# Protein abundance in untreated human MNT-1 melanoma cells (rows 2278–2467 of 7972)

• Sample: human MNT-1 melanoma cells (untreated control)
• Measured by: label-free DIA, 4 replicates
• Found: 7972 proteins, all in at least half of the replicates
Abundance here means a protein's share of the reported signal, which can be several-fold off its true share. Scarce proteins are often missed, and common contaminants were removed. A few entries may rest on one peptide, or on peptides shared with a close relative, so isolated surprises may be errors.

PSMB9 (Proteasome subunit beta type-9) [P28065]: 55 ppm; TMEM38B (Trimeric intracellular cation channel type B) [Q9NVV0]: 55 ppm; LRRC57 (Leucine-rich repeat-containing protein 57) [Q8N9N7]: 55 ppm; TMEM245 (Transmembrane protein 245) [Q9H330]: 55 ppm; PELP1 (Proline-, glutamic acid- and leucine-rich protein 1) [Q8IZL8]: 55 ppm; GLMP (Glycosylated lysosomal membrane protein) [Q8WWB7]: 55 ppm; SKIC3 (Superkiller complex protein 3) [Q6PGP7]: 55 ppm; CNOT9 (CCR4-NOT transcription complex subunit 9) [Q92600]: 55 ppm; CIRBP (Cold-inducible RNA-binding protein) [Q14011]: 54 ppm.
ARL2BP (ADP-ribosylation factor-like protein 2-binding protein) [Q9Y2Y0]: 54 ppm; GGA1 (ADP-ribosylation factor-binding protein GGA1) [Q9UJY5]: 54 ppm; SDC1 (Syndecan-1) [P18827]: 54 ppm; GOLPH3 (Golgi phosphoprotein 3) [Q9H4A6]: 54 ppm; XYLB (Xylulose kinase) [O75191]: 54 ppm; LPP (Lipoma-preferred partner) [Q93052]: 54 ppm; MCCC1 (Methylcrotonoyl-CoA carboxylase subunit alpha, mitochondrial) [Q96RQ3]: 54 ppm; MRPL47 (Large ribosomal subunit protein uL29m) [Q9HD33]: 54 ppm; ECI2 (Enoyl-CoA delta isomerase 2) [O75521]: 54 ppm.
NUDCD1 (NudC domain-containing protein 1) [Q96RS6]: 54 ppm; NCOA5 (Nuclear receptor coactivator 5) [Q9HCD5]: 54 ppm; PUM2 (Pumilio homolog 2) [Q8TB72]: 54 ppm; AAR2 (Protein AAR2 homolog) [Q9Y312]: 54 ppm; CHMP3 (Charged multivesicular body protein 3) [Q9Y3E7]: 54 ppm; WDFY1 (WD repeat and FYVE domain-containing protein 1) [Q8IWB7]: 54 ppm; HLTF (Helicase-like transcription factor) [Q14527]: 54 ppm; MRPS22 (Small ribosomal subunit protein mS22) [P82650]: 54 ppm; IKBIP (Inhibitor of nuclear factor kappa-B kinase-interacting protein) [Q70UQ0]: 54 ppm.
ZC3H11A (Zinc finger CCCH domain-containing protein 11A) [O75152]: 54 ppm; GCLC (Glutamate--cysteine ligase catalytic subunit) [P48506]: 54 ppm; ESYT2 (Extended synaptotagmin-2) [A0FGR8]: 54 ppm; DDI2 (Protein DDI1 homolog 2) [Q5TDH0]: 54 ppm; XPO5 (Exportin-5) [Q9HAV4]: 54 ppm; ABCD3 (ATP-binding cassette sub-family D member 3) [P28288]: 54 ppm; NDUFA12 (NADH dehydrogenase [ubiquinone] 1 alpha subcomplex subunit 12) [Q9UI09]: 54 ppm; SNX4 (Sorting nexin-4) [O95219]: 54 ppm; BROX (BRO1 domain-containing protein BROX) [Q5VW32]: 54 ppm.
UCKL1 (Uridine-cytidine kinase-like 1) [Q9NWZ5]: 54 ppm; RGS10 (Regulator of G-protein signaling 10) [O43665]: 54 ppm; DNAJB6 (DnaJ homolog subfamily B member 6) [O75190]: 53 ppm; ARMT1 (Damage-control phosphatase ARMT1) [Q9H993]: 53 ppm; DNAJC19 (Mitochondrial import inner membrane translocase subunit TIM14) [Q96DA6]: 53 ppm; ARIH2 (E3 ubiquitin-protein ligase ARIH2) [O95376]: 53 ppm; SCRN2 (Secernin-2) [Q96FV2]: 53 ppm; RCC1 (Regulator of chromosome condensation) [P18754]: 53 ppm; BAX (Apoptosis regulator BAX) [Q07812]: 53 ppm.
POLR2D (DNA-directed RNA polymerase II subunit RPB4) [O15514]: 53 ppm; CBLB (E3 ubiquitin-protein ligase CBL-B) [Q13191]: 53 ppm; RBX1 (E3 ubiquitin-protein ligase RBX1) [P62877]: 53 ppm; COMMD4 (COMM domain-containing protein 4) [Q9H0A8]: 53 ppm; PIGT (GPI-anchor transamidase component PIGT) [Q969N2]: 53 ppm; C17orf75 (Protein Njmu-R1) [Q9HAS0]: 53 ppm; EDC3 (Enhancer of mRNA-decapping protein 3) [Q96F86]: 53 ppm; DPM3 (Dolichol-phosphate mannosyltransferase subunit 3) [Q9P2X0]: 53 ppm; PICALM (Phosphatidylinositol-binding clathrin assembly protein) [Q13492]: 53 ppm.
MAGT1 (Dolichyl-diphosphooligosaccharide--protein glycosyltransferase subunit MAGT1) [Q9H0U3]: 53 ppm; SLK (STE20-like serine/threonine-protein kinase) [Q9H2G2]: 53 ppm; IMPDH1 (Inosine-5'-monophosphate dehydrogenase 1) [P20839]: 53 ppm; CD99 (CD99 antigen) [P14209]: 53 ppm; FLII (Protein flightless-1 homolog) [Q13045]: 53 ppm; POLR2E (DNA-directed RNA polymerases I, II, and III subunit RPABC1) [P19388]: 53 ppm; HDHD2 (Haloacid dehalogenase-like hydrolase domain-containing protein 2) [Q9H0R4]: 53 ppm; TCAF1 (TRPM8 channel-associated factor 1) [Q9Y4C2]: 52 ppm; TBL2 (Transducin beta-like protein 2) [Q9Y4P3]: 52 ppm.
MICOS13 (MICOS complex subunit MIC13) [Q5XKP0]: 52 ppm; SGTB (Small glutamine-rich tetratricopeptide repeat-containing protein beta) [Q96EQ0]: 52 ppm; NAA20 (N-alpha-acetyltransferase 20) [P61599]: 52 ppm; PPM1F (Protein phosphatase 1F) [P49593]: 52 ppm; TSSC4 (U5 small nuclear ribonucleoprotein TSSC4) [Q9Y5U2]: 52 ppm; FTSJ3 (pre-rRNA 2'-O-ribose RNA methyltransferase FTSJ3) [Q8IY81]: 52 ppm; TAP1 (Antigen peptide transporter 1) [Q03518]: 52 ppm; SLC35B4 (Nucleotide sugar transporter SLC35B4) [Q969S0]: 52 ppm; HLA-B (HLA class I histocompatibility antigen, B alpha chain) [P01889]: 52 ppm.
RFLNB (Refilin-B) [Q8N5W9]: 52 ppm; ARHGEF7 (Rho guanine nucleotide exchange factor 7) [Q14155]: 52 ppm; NXF1 (Nuclear RNA export factor 1) [Q9UBU9]: 52 ppm; METTL13 (eEF1A lysine and N-terminal methyltransferase) [Q8N6R0]: 52 ppm; CIP2A (Protein CIP2A) [Q8TCG1]: 52 ppm; SARM1 (NAD(+) hydrolase SARM1) [Q6SZW1]: 52 ppm; RDH14 (Retinol dehydrogenase 14) [Q9HBH5]: 52 ppm; HS2ST1 (Heparan sulfate 2-O-sulfotransferase 1) [Q7LGA3]: 52 ppm; LIG3 (DNA ligase 3) [P49916]: 52 ppm.
EMC7 (Endoplasmic reticulum membrane protein complex subunit 7) [Q9NPA0]: 52 ppm; HLA-C (HLA class I histocompatibility antigen, C alpha chain) [P10321]: 52 ppm; PPM1A (Protein phosphatase 1A) [P35813]: 52 ppm; FAM98A (Protein FAM98A) [Q8NCA5]: 52 ppm; AGFG1 (Arf-GAP domain and FG repeat-containing protein 1) [P52594]: 52 ppm; CYTH1 (Cytohesin-1) [Q15438]: 52 ppm; PHPT1 (14 kDa phosphohistidine phosphatase) [Q9NRX4]: 52 ppm; HEBP2 (Heme-binding protein 2) [Q9Y5Z4]: 52 ppm; TRIP10 (Cdc42-interacting protein 4) [Q15642]: 52 ppm.
BUD23 (18S rRNA (guanine-N(7))-methyltransferase) [O43709]: 52 ppm; SCO1 (Protein SCO1 homolog, mitochondrial) [O75880]: 52 ppm; MICU1 (Calcium uptake protein 1, mitochondrial) [Q9BPX6]: 52 ppm; RTCA (RNA 3'-terminal phosphate cyclase) [O00442]: 52 ppm; GYG2 (Glycogenin-2) [O15488]: 52 ppm; PSMD9 (26S proteasome non-ATPase regulatory subunit 9) [O00233]: 52 ppm; CNN2 (Calponin-2) [Q99439]: 51 ppm; XPO7 (Exportin-7) [Q9UIA9]: 51 ppm; UTP4 (U3 small nucleolar RNA-associated protein 4 homolog) [Q969X6]: 51 ppm.
SERINC1 (Serine incorporator 1) [Q9NRX5]: 51 ppm; MMUT (Methylmalonyl-CoA mutase, mitochondrial) [P22033]: 51 ppm; MT-ND1 (NADH-ubiquinone oxidoreductase chain 1) [P03886]: 51 ppm; RPS27L (Ribosomal protein eS27-like) [Q71UM5]: 51 ppm; UBE2O ((E3-independent) E2 ubiquitin-conjugating enzyme) [Q9C0C9]: 51 ppm; PLEKHA5 (Pleckstrin homology domain-containing family A member 5) [Q9HAU0]: 51 ppm; GALNT2 (Polypeptide N-acetylgalactosaminyltransferase 2) [Q10471]: 51 ppm; DDX20 (Probable ATP-dependent RNA helicase DDX20) [Q9UHI6]: 51 ppm; SLC45A2 (Membrane-associated transporter protein) [Q9UMX9]: 51 ppm.
MACROD1 (ADP-ribose glycohydrolase MACROD1) [Q9BQ69]: 51 ppm; NUP98 (Nuclear pore complex protein Nup98-Nup96) [P52948]: 51 ppm; NCEH1 (Neutral cholesterol ester hydrolase 1) [Q6PIU2]: 51 ppm; MAP2K3 (Dual specificity mitogen-activated protein kinase kinase 3) [P46734]: 51 ppm; STX16 (Syntaxin-16) [O14662]: 51 ppm; MRPL58 (Large ribosomal subunit protein mL62) [Q14197]: 51 ppm; PNO1 (RNA-binding protein PNO1) [Q9NRX1]: 51 ppm; DPYSL4 (Dihydropyrimidinase-related protein 4) [O14531]: 51 ppm; ARFIP1 (Arfaptin-1) [P53367]: 51 ppm.
CYB5A (Cytochrome b5) [P00167]: 51 ppm; EEF1E1 (Eukaryotic translation elongation factor 1 epsilon-1) [O43324]: 51 ppm; RPIA (Ribose-5-phosphate isomerase) [P49247]: 51 ppm; ENSEMBL:ENSBTAP00000034412: 51 ppm; ARMC1 (Armadillo repeat-containing protein 1) [Q9NVT9]: 51 ppm; IMP3 (U3 small nucleolar ribonucleoprotein protein IMP3) [Q9NV31]: 51 ppm; BPNT1 (3'(2'),5'-bisphosphate nucleotidase 1) [O95861]: 51 ppm; KIF2C (Kinesin-like protein KIF2C) [Q99661]: 51 ppm; YME1L1 (ATP-dependent zinc metalloprotease YME1L1) [Q96TA2]: 51 ppm.
ACP2 (Lysosomal acid phosphatase) [P11117]: 51 ppm; PRPF3 (U4/U6 small nuclear ribonucleoprotein Prp3) [O43395]: 51 ppm; NKRF (NF-kappa-B-repressing factor) [O15226]: 51 ppm; EHD4 (EH domain-containing protein 4) [Q9H223]: 51 ppm; DCTD (Deoxycytidylate deaminase) [P32321]: 50 ppm; FAM50A (Protein FAM50A) [Q14320]: 50 ppm; TRIM38 (E3 ubiquitin-protein ligase TRIM38) [O00635]: 50 ppm; CNIH4 (Protein cornichon homolog 4) [Q9P003]: 50 ppm; MRGBP (MRG/MORF4L-binding protein) [Q9NV56]: 50 ppm.
ANKRD27 (Ankyrin repeat domain-containing protein 27) [Q96NW4]: 50 ppm; ERAL1 (GTPase Era, mitochondrial) [O75616]: 50 ppm; BACE2 (Beta-secretase 2) [Q9Y5Z0]: 50 ppm; CUL3 (Cullin-3) [Q13618]: 50 ppm; MRPL15 (Large ribosomal subunit protein uL15m) [Q9P015]: 50 ppm; RRAGA (Ras-related GTP-binding protein A) [Q7L523]: 50 ppm; LRRFIP2 (Leucine-rich repeat flightless-interacting protein 2) [Q9Y608]: 50 ppm; LYPLA2 (Acyl-protein thioesterase 2) [O95372]: 50 ppm; GPR107 (Protein GPR107) [Q5VW38]: 50 ppm.
NCAPH (Condensin complex subunit 2) [Q15003]: 50 ppm; VKORC1L1 (Vitamin K epoxide reductase complex subunit 1-like protein 1) [Q8N0U8]: 50 ppm; CLPTM1L (Lipid scramblase CLPTM1L) [Q96KA5]: 50 ppm; SNRNP40 (U5 small nuclear ribonucleoprotein 40 kDa protein) [Q96DI7]: 50 ppm; MRPL46 (Large ribosomal subunit protein mL46) [Q9H2W6]: 50 ppm; TMEM192 (Transmembrane protein 192) [Q8IY95]: 50 ppm; SREK1 (Splicing regulatory glutamine/lysine-rich protein 1) [Q8WXA9]: 50 ppm; BABAM2 (BRISC and BRCA1-A complex member 2) [Q9NXR7]: 50 ppm; PAF1 (RNA polymerase II-associated factor 1 homolog) [Q8N7H5]: 50 ppm.
RAB12 (Ras-related protein Rab-12) [Q6IQ22]: 50 ppm; FAM241B (Protein FAM241B) [Q96D05]: 50 ppm; ACTA2/ACTG2 (Actin, aortic smooth muscle) [P62736]: 50 ppm; TXLNG (Gamma-taxilin) [Q9NUQ3]: 50 ppm; MECP2 (Methyl-CpG-binding protein 2) [P51608]: 50 ppm; OGFOD1 (Prolyl 3-hydroxylase OGFOD1) [Q8N543]: 50 ppm; AUH (Methylglutaconyl-CoA hydratase, mitochondrial) [Q13825]: 50 ppm; KIAA1143 (Uncharacterized protein KIAA1143) [Q96AT1]: 50 ppm; PDLIM1 (PDZ and LIM domain protein 1) [O00151]: 50 ppm.
AHCYL2 (Adenosylhomocysteinase 3) [Q96HN2]: 50 ppm; WASHC5 (WASH complex subunit 5) [Q12768]: 50 ppm; ARHGEF1 (Rho guanine nucleotide exchange factor 1) [Q92888]: 50 ppm; PLCB3 (1-phosphatidylinositol 4,5-bisphosphate phosphodiesterase beta-3) [Q01970]: 49 ppm; G3BP2 (Ras GTPase-activating protein-binding protein 2) [Q9UN86]: 49 ppm; LYAR (Cell growth-regulating nucleolar protein) [Q9NX58]: 49 ppm; HTT (Huntingtin) [P42858]: 49 ppm; MRPS9 (Small ribosomal subunit protein uS9m) [P82933]: 49 ppm; PUM3 (Pumilio homolog 3) [Q15397]: 49 ppm.
PPP2R5E (Serine/threonine-protein phosphatase 2A 56 kDa regulatory subunit epsilon isoform) [Q16537]: 49 ppm; RDH13 (Retinol dehydrogenase 13) [Q8NBN7]: 49 ppm; MRPL22 (Large ribosomal subunit protein uL22m) [Q9NWU5]: 49 ppm; ERMP1 (Endoplasmic reticulum metallopeptidase 1) [Q7Z2K6]: 49 ppm; VAC14 (Protein VAC14 homolog) [Q08AM6]: 49 ppm; ADI1 (Acireductone dioxygenase) [Q9BV57]: 49 ppm; PPOX (Protoporphyrinogen oxidase) [P50336]: 49 ppm; SNRPB2 (U2 small nuclear ribonucleoprotein B'') [P08579]: 49 ppm; RIMOC1 (RAB7A-interacting MON1-CCZ1 complex subunit 1) [A6NDU8]: 49 ppm.
NCAPD2 (Condensin complex subunit 1) [Q15021]: 49 ppm; ALG2 (Alpha-1,3/1,6-mannosyltransferase ALG2) [Q9H553]: 49 ppm; SLC67A1 (Solute carrier family 67 member A1) [Q96BI1]: 49 ppm; MRPL49 (Large ribosomal subunit protein mL49) [Q13405]: 49 ppm; ASF1B (Histone chaperone ASF1B) [Q9NVP2]: 49 ppm; ELOVL5 (Very long chain fatty acid elongase 5) [Q9NYP7]: 49 ppm; COMTD1 (Catechol O-methyltransferase domain-containing protein 1) [Q86VU5]: 49 ppm; PNPO (Pyridoxine-5'-phosphate oxidase) [Q9NVS9]: 49 ppm; KPNA3 (Importin subunit alpha-4) [O00505]: 49 ppm.
EXOSC7 (Exosome complex component RRP42) [Q15024]: 49 ppm.